== Mus musculus Klhl40 Kelch-like protein 40 ==

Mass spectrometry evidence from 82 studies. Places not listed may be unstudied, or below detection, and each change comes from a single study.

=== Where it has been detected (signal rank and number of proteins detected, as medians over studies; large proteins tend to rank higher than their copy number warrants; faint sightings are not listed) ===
- diaphragm; #400 of 6100 (1 study)
- triceps brachii muscle; #280 of 2000 (1 study)
- muscle; #380 of 3500 (3 studies, 370 to 1000)
- gastrocnemius muscle; #390 of 3100 (6 studies, 330 to 600)
- extensor digitorum longus muscle; #420 of 3400 (2 studies, 390 to 460)
- tibialis anterior muscle; #320 of 1900 (4 studies, 260 to 630)
- flexor digitorum brevis muscle; #310 of 1700 (1 study)
- skeletal muscle fibers; #310 of 1700 (2 studies, 300 to 320)
- soleus muscle; #420 of 2700 (9 studies, middle half 380 to 460)
- skeletal muscle; #500 of 3300 (15 studies, middle half 340 to 580)
- quadriceps muscle; #630 of 3100 (3 studies, 280 to 1600)
- muscle-tendon junction; #690 of 3400 (1 study)
- C2C12 myotubes; #830 of 3700 (4 studies, 290 to 1300)
- tendon; #910 of 3600 (1 study)
- primary myoblasts; #1300 of 6000 (1 study)
- muscle stem cells; #1400 of 6900 (1 study)
- pelvis; #1400 of 6100 (1 study)
- forearm bone; #1700 of 6400 (1 study)
- rectus femoris muscle; #1100 of 2700 (1 study)
- sciatic nerve; #2100 of 6800 (2 studies, 1000 to 3100)
- femur; #2000 of 6200 (1 study)
- cardiomyocytes; #1700 of 3900 (2 studies, 1100 to 2200)
- back skin; #1600 of 3600 (1 study)
- left ventricle; #2100 of 4800 (5 studies, 1500 to 3200)
- left atrium; #2300 of 5300 (2 studies, 1400 to 3200)
- blood plasma; #1600 of 2400 (1 study)
- brown adipose tissue; #2400 of 5200 (2 studies, 2000 to 2700)
- heart; #2400 of 4700 (18 studies, middle half 2200 to 2500)
- heart left ventricle; #2400 of 4700 (2 studies, 2200 to 2700)
- right ventricle; #2500 of 4900 (3 studies, 1800 to 3400)
- forepaw; #2400 of 3500 (1 study)
- colon; #3000 of 4800 (1 study)
- brain; #3900 of 5900 (1 study)

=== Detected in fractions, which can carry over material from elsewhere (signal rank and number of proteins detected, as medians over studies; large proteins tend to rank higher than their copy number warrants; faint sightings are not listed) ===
- skeletal muscle, insoluble fraction; #170 of 1800 (1 study)
- skeletal muscle, soluble fraction; #440 of 3100 (1 study)
- skeletal muscle, myofibrillar fraction; #310 of 1100 (1 study)
- gastrocnemius muscle, soluble fraction; #890 of 4300 (1 study)

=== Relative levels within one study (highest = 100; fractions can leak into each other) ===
- skeletal muscle 100, heart 17, bone marrow 5
- sciatic nerve 100, paw skin 17

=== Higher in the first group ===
- AAV wild-type Rbm20 vs PBS, in wild-type mice — hearts of mice — 1.7x (n=4)
- Rbm20-R636Q homozygous (DCM) vs wild type, both given PBS — hearts of mice — 2.5x (n=4)
- Alpk3 W1538X mutant (control AAV9) vs wild type — hearts of adult C57BL/6J mice — 2.3x (n=5)
- Rbm20 P635L knock-in vs wild type — NP-40 soluble fraction of left ventricles of 14-17 week old mice — 1.9x (n=6)
- Rbm20 R636Q knock-in vs wild type — NP-40 soluble fraction of left ventricles of 14-17 week old mice — 2.3x (n=6)
- Rbm20 knockout vs wild type — NP-40 soluble fraction of left ventricles of 14-17 week old mice — 1.4x (n=4)
- ERK inhibitor (24 h) vs DMSO — primary myoblasts isolated from mouse gastrocnemius muscle and expanded in culture — 30x (n=3)
- chronic hypoxia vs standard chow diet (normoxia) — right ventricle of adult mice — 1.7x (n=4)
- homozygous R349P desmin knock-in vs wild type, type I fibers — laser-microdissected type I fibers of soleus and tibialis anterior muscle from mice — 2.1x (n=3)
- homozygous R349P desmin knock-in vs wild type, type IIa fibers — laser-microdissected type IIa fibers of soleus and tibialis anterior muscle from mice — 2.3x (n=3)
- hypergravity (3 g) vs normal gravity (1 g) — soleus muscle of adult male C57BL/6J mice — 1.6x (n=5)

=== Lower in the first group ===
- T-cadherin siRNA vs control siRNA — C2C12 mouse myotubes — 1.5x (n=4)
- sorafenib vs DMSO — C2C12 mouse myotubes — 3.3x (n=3)
- RDEB vs wild type, 10 weeks old — forepaws of mice — 5.2x (n=3)
- p300/CBP double knockout (day 3) vs wild type — tibialis anterior skeletal muscle of adult mice — 1.6x (n=3)
- p300/CBP double knockout (day 5) vs wild type — tibialis anterior skeletal muscle of adult mice — 1.4x (n=3)